2-Aminopimelic acid

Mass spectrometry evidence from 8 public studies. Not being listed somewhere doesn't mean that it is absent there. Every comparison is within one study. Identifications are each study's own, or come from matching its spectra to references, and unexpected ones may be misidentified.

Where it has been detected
• cultured cells (Escherichia coli) — 1 study
• HEK293T cells (Homo sapiens) — 1 study
• heart ventricle (Mus musculus) — 1 study
• skeletal muscle (Mus musculus) — 1 study
• subcutaneous adipose tissue (Mus musculus) — 1 study
• liver (Mus musculus) — 1 study
• blood serum (Mus musculus) — 1 study
• blood plasma (Rattus norvegicus) — 1 study
• small intestine lumen (microbial community with Homo sapiens) — 1 study
• stool (microbial community with Homo sapiens) — 1 study

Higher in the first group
• severe hyperglycemia (streptozotocin diabetes, standard insulin) vs non-diabetic control, in kidney cortex of male Sprague Dawley rats: 1.6-fold (n=12)

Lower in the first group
• SDHB knockout vs wild type, in human HEK293T cells: 5.7-fold (n=6)
• UQCRC1 knockout vs wild type, in human HEK293T cells: 6.3-fold (n=6)
• moderate hyperglycemia (intensive insulin) vs severe hyperglycemia (standard insulin) in streptozotocin diabetes, in kidney cortex of male Sprague Dawley rats: 1.9-fold (n=12)